# elf1 (mRNA export factor elf1) in Schizosaccharomyces pombe

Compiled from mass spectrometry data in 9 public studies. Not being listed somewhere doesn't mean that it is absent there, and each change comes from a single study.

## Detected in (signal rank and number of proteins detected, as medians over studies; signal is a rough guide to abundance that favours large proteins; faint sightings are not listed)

  cultured cells  no. 400 of 1800 (4 studies, 380 to 600)

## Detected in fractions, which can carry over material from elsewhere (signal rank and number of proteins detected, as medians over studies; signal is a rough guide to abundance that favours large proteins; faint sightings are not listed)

  cultured cells, culture medium  no. 800 of 2800 (1 study)

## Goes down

  Schizosaccharomyces pombe whole-cell lysates | phosphate-free medium for 8 h vs before starvation | 1.3×
  Schizosaccharomyces pombe whole-cell lysates | phosphate-free medium for 12 h vs before starvation | 1.3×
  Schizosaccharomyces pombe whole-cell lysates | phosphate-free medium for 24 h vs before starvation | 1.4×

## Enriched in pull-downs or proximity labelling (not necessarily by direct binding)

  anti-GFP pull-downs from fission yeast cells | Hap2-GFP pull-down vs untagged control | 7.3× (n=3)
  Protein A pull-downs from Schizosaccharomyces pombe cells | Bin3-Protein A pull-down vs untagged control pull-down | quantified only in Bin3 bait (n=2)
  anti-GFP pull-downs from Schizosaccharomyces pombe cells | Epe1-GFP pull-down vs untagged control | 2.3× (n=3)
  anti-GFP pull-downs from Schizosaccharomyces pombe cells | Epe1ΔN150-GFP pull-down vs untagged control | 11× (n=3)